**Cotl1 (Coactosin-like protein), Rattus norvegicus**

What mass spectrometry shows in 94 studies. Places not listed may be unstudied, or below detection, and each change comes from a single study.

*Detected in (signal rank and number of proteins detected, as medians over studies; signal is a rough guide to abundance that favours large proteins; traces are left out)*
- spleen — rank 40 of 2600 (1 study)
- kidney tubules — rank 200 of 5900 (1 study)
- kidney — rank 200 of 4000 (6 studies, 140 to 420)
- lung — rank 260 of 5100 (3 studies, 210 to 450)
- NR8383 cells — rank 240 of 3700 (2 studies, 130 to 340)
- glomerulus — rank 330 of 6200 (1 study)
- cerebral cortex — rank 280 of 3900 (1 study)
- urine — rank 200 of 1900 (1 study)
- nucleus accumbens — rank 370 of 5900 (2 studies, 200 to 540)
- hippocampus — rank 380 of 4200 (10 studies, middle half 260 to 500)
- oligodendrocyte precursor cells — rank 340 of 3400 (1 study)
- Sertoli cells — rank 450 of 4400 (1 study)
- trigeminal ganglion — rank 480 of 4800 (1 study)
- skin — rank 200 of 780 (1 study)
- cerebellum molecular layer — rank 530 of 5100 (1 study)
- colon — rank 320 of 1800 (1 study)
- brain — rank 460 of 3200 (9 studies, middle half 360 to 690)
- spinal cord — rank 600 of 5500 (4 studies, 270 to 790)
- PC12 cells — rank 490 of 3600 (3 studies, 440 to 700)
- spinal dorsal horn — rank 350 of 1700 (1 study)
- medial prefrontal cortex — rank 570 of 4500 (1 study)
- NR8383 macrophages — rank 320 of 1300 (1 study)
- cerebellar white matter — rank 660 of 4900 (1 study)
- lateral septum — rank 610 of 3800 (1 study)
- INS-1 832/13 cells — rank 590 of 3200 (1 study)
- C6 cells — rank 380 of 1300 (1 study)
- cortical neurons — rank 620 of 3300 (2 studies, 580 to 670)
- medial amygdala — rank 750 of 4500 (1 study)
- ovary — rank 560 of 2400 (1 study)
- thymus — rank 710 of 3800 (1 study)
- neocortex — rank 660 of 3300 (1 study)
- cardiomyocytes — rank 750 of 4000 (3 studies, 620 to 1600)
- ependymal cells — rank 420 of 1100 (1 study)
- INS-1 cells — rank 900 of 5000 (1 study)
- cardiac fibroblasts — rank 680 of 2800 (1 study)
- biotube graft — rank 540 of 1600 (1 study)
- INS-1E cells — rank 1100 of 6300 (2 studies, 690 to 1500)
- bronchoalveolar lavage fluid — rank 470 of 1100 (1 study)
- periodontal ligament — rank 370 of 600 (1 study)
- primitive heart tube — rank 1400 of 7100 (1 study)
- heart primordium — rank 1400 of 7200 (1 study)
- cochlea — rank 800 of 2000 (1 study)
- testis — rank 1100 of 3000 (4 studies, 820 to 1900)
- skeletal muscle — rank 990 of 2600 (2 studies, 930 to 1100)
- liver — rank 1200 of 3300 (12 studies, middle half 990 to 1600)
- frontal cortex — rank 1600 of 5800 (2 studies, 1200 to 2000)
- cultured neuronal cells — rank 1900 of 6300 (1 study)
- spermatocytes — rank 1600 of 4300 (1 study)
- cardiomyocyte-neuron co-culture — rank 1300 of 2500 (1 study)
- heart left ventricle — rank 1600 of 3400 (3 studies, 1300 to 1800)
- right ventricle — rank 2000 of 5300 (1 study)
- left atrium — rank 2100 of 5600 (1 study)
- right atrium — rank 2100 of 5700 (1 study)
- heart — rank 1900 of 4400 (7 studies, 1100 to 2300)
- spermatids — rank 1900 of 4200 (1 study)
- astrocytes — rank 1900 of 3700 (1 study)
- submandibular gland — rank 2200 of 4700 (1 study)
- left ventricle — rank 2400 of 5400 (1 study)
- R28 cells — rank 2200 of 4200 (1 study)
- neurointermediate lobe of pituitary — rank 3000 of 7400 (2 studies, 1600 to 4400)
- atrial cardiomyocytes — rank 2400 of 4400 (1 study)
- bone marrow mesenchymal stromal cells — rank 3900 of 7300 (1 study)

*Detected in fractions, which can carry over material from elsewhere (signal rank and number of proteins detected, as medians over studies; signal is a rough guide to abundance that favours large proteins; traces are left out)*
- juxtamedullary renal cortex, depleted of abundant proteins — rank 110 of 1500 (1 study)
- outer renal cortex, depleted of abundant proteins — rank 120 of 1500 (1 study)
- NR8383 cells, culture medium — rank 100 of 450 (1 study)
- NR8383 macrophages, culture medium — rank 120 of 540 (1 study)
- prefrontal cortex, cytosol — rank 280 of 1200 (2 studies)
- INS-1E cells, cytoplasm — rank 840 of 6800 (1 study)
- hippocampus, synaptoneurosomes — rank 870 of 3800 (1 study)
- frontal cortex, synaptosomes — rank 1500 of 6700 (1 study)

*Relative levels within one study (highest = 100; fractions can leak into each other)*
- spleen 100, kidney 48, lung 25, brain 18, down to skeletal muscle 3
- kidney 100, lung 63, skeletal muscle 26, testis 11
- kidney 100, brain 65, testis 18, liver 16
- fractions of INS-1E cells: cytoplasm 100, whole 40, nucleus 1, membranes 1

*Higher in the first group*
- MCAO with 7 days reperfusion vs sham — right cerebral cortex of adult rats — 2.6× (n=4)
- MCAO with 14 days reperfusion vs sham — right cerebral cortex of adult rats — 1.8× (n=4)
- 4 h after 13.5 min ischemia-reperfusion vs early time point, without preconditioning — left ventricular myocardium of adult male Sprague-Dawley rats — 1.6× (n=8)
- Tbx18 transduction vs GFP transduction — neonatal rat ventricular myocytes in culture — 2.5× (n=5)

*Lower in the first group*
- ischemic preconditioning vs no preconditioning, 4 h after reperfusion from 13.5 min ischemia — left ventricular myocardium of adult male Sprague-Dawley rats — 1.6× (n=8)
- ZSF1 obese HFpEF vs WKY control — liver of rats — 1.7× (n=5)

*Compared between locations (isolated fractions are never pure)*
- brain vs liver — Rattus norvegicus — 3.7× higher (n=3)
- cytoplasm vs total lysate — Rattus norvegicus INS-1E cells — 1.9× higher (n=3)
- membrane fraction vs total lysate — Rattus norvegicus INS-1E cells — 60× lower (n=3)
- nucleus vs total lysate — Rattus norvegicus INS-1E cells — 37× lower (n=3)
- kidney vs lung — Rattus norvegicus — 2.1× higher (n=8, technical repeats)
- kidney vs liver — Rattus norvegicus — 5.8× higher (n=3)
- tubules vs glomeruli, after ex vivo perifusion — Rattus norvegicus — 2.2× higher (n=3)
- liver vs brain — Rattus norvegicus — 3.4× lower (n=8, technical repeats)
- lung vs kidney — Rattus norvegicus — 1.7× lower (n=4)
- leg muscle vs kidney — Rattus norvegicus — 3.5× lower (n=4)
- testis vs liver, both fresh frozen — Rattus norvegicus — 2× lower (n=4)
- testis vs kidney — Rattus norvegicus — 9× lower (n=4)